Top3beta (DNA topoisomerase 3-beta) in Drosophila melanogaster [O96651]

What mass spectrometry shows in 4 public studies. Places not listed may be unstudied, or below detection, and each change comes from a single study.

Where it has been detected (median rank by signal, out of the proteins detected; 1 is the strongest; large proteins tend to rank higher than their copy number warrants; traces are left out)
- S2R+ cells | rank 2400 of 4200 (1 study)
- prepupa | rank 3200 of 6900 (1 study)
- testis | rank 3300 of 5700 (1 study)
- larva | rank 3400 of 5000 (1 study)

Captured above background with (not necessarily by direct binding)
- NeutrAvidin pull-downs of biotinylated proteins from fat body of Drosophila melanogaster larvae 6 h after wing imaginal disc ablation; cytosolic V5-TurboID vs lacZ without TurboID: quantified only in cytosolic V5-TurboID (n=3)